Title: Mus musculus Ctsk, Cathepsin K

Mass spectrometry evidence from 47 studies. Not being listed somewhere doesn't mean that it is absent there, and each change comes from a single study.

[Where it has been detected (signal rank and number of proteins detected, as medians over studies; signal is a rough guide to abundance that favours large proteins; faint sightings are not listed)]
osteoclasts; no. 51 of 3400 (1 study)
BV-2 cells; no. 130 of 6000 (5 studies, 46 to 4000)
N9 microglia; no. 190 of 6300 (1 study)
alveolar macrophages; no. 470 of 4000 (1 study)
back skin dermis; no. 330 of 1900 (1 study)
humerus; no. 130 of 240 (1 study)
cochlea; no. 500 of 1500 (1 study)
ear dermis; no. 670 of 2000 (1 study)
IMG microglial cells; no. 1300 of 7700 (2 studies, 1200 to 1500)
fibroblasts; no. 2000 of 7900 (1 study)
tenocytes; no. 1800 of 6200 (1 study)
lymph node fibroblastic reticular cells; no. 1300 of 2800 (1 study)
skin fibroblasts; no. 1800 of 5400 (1 study)
nucleus pulposus; no. 1600 of 4300 (1 study)
calvarial osteoblasts; no. 2000 of 4800 (1 study)
splenic red pulp macrophages; no. 2400 of 6400 (1 study)
bone marrow neutrophils; no. 1800 of 3400 (1 study)
gonadal white adipocytes; no. 2800 of 7600 (1 study)
skin; no. 2400 of 5400 (2 studies, 680 to 4200)
forepaw; no. 2200 of 3500 (1 study)
femur; no. 3200 of 6200 (1 study)
pelvis; no. 3200 of 6100 (1 study)
pericytes; no. 2900 of 5000 (1 study)
liver-recruited macrophages; no. 2800 of 4600 (1 study)
lineage-negative bone marrow cells; no. 2700 of 4000 (1 study)
lung tumor; no. 3300 of 5500 (1 study)
spinal cord macrophages; no. 4200 of 8400 (1 study)
embryonic fibroblasts; no. 4100 of 7700 (3 studies, 3800 to 5200)
forearm bone; no. 3700 of 6400 (1 study)
astrocytes; no. 3600 of 5500 (1 study)
microglia; no. 3800 of 6100 (2 studies, 880 to 6700)
visceral adipose tissue; no. 5400 of 8700 (1 study)
lung; no. 6200 of 9100 (2 studies, 5600 to 6700)

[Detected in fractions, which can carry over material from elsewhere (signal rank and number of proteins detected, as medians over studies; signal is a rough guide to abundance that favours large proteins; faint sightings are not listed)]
gonadal white adipocytes, culture medium; no. 1600 of 6900 (1 study)

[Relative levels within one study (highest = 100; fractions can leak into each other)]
BV-2 cells 100, cultured microglia 1

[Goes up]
adenine-induced chronic kidney disease vs control diet, both vehicle-treated, in tibial bone marrow of adult male C57BL/6JCrl mice: 3.1x (n=5)
adenine-induced chronic kidney disease vs control diet, both vehicle-treated, in tibial cortical bone of adult male C57BL/6JCrl mice with bone marrow removed: 2.4x (n=5)
liver-specific Uox knockout vs control, in kidney of mice with hepatocyte-specific Uox deletion and control mice: quantified only in Uox cko (n=6)
bleomycin-induced fibrosis at day 28 vs healthy day 0, in lung tissue of mice: 4.6x (n=4)
bleomycin (21 days) vs PBS, in wild type, in lung of adult C57BL/6J mice: 2.2x (n=3)
RANKL vs no RANKL, both with M-CSF and arginine, in preosteoclasts derived from mouse bone marrow cells cultured with M-CSF: quantified only in RANKL + Arg (n=4)
imiquimod with vehicle gel vs vehicle gel only, in back skin of adult mice: 4.3x (n=6)

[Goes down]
medium from Atg7 knockout adipocytes vs medium from wild type adipocytes, both on high-fat diet, in medium conditioned for 24 h by gonadal white adipose tissue adipocytes from high-fat-diet-fed mice: 1.9x (n=4)
Kdm5b knockout pool vs wild type, in immortalized adult-derived mouse microglial (IMG) cells: 1.6x (n=3)
LPS (24 h) vs untreated, in wild type cells, in immortalized adult-derived mouse microglial (IMG) cells: 1.5x (n=3)
Kdm5b knockout pool vs wild type, both untreated, in immortalized adult-derived mouse microglial (IMG) cells: 2.4x (n=3)
Kdm5b knockout pool vs wild type, both with 50 mM ethanol for 24 h, in immortalized adult-derived mouse microglial (IMG) cells: 2.3x (n=3); this study has 2 more such comparisons
4 weeks vs 1 week of age, in kidney of C57BL/6J mice: 3x (n=10)
4 weeks vs 1 week of age, in liver of C57BL/6J mice: 3.3x (n=10)
hepatocyte Tsc1 knockout vs wild type, in livers of adult female mice after 24 h fasting: 1.4x (n=4)
siRNA knockdown vs negative control siRNA, in cultured NG2-positive pericytes from mouse skin: 1.7x (n=3)
cold (5 °C) vs thermoneutral (30 °C), 3 weeks, in subcutaneous white adipose tissue of male C57BL/6J mice: 1.6x (n=5)

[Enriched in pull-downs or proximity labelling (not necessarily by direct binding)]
LysoTag lysosome IP vs mock IP, wild-type VPS35, in anti-HA pull-downs from immortalized mouse embryonic fibroblasts: quantified only in WT lysosome IP (n=6)
LysoTag lysosome IP vs mock IP, VPS35 D620N, in anti-HA pull-downs from immortalized mouse embryonic fibroblasts: 48x (n=6)
LysoTag lysosome IP vs mock IP, in anti-HA pull-downs from homozygous VPS35 D620N knock-in mouse embryonic fibroblasts: 9.1x (n=6)
HRP-coated E. coli phagosome labeling vs unlabeled E. coli control, in phagosome lumen proximity-labeling pull-downs from immortalized mouse bone marrow-derived macrophages: 9.8x (n=3)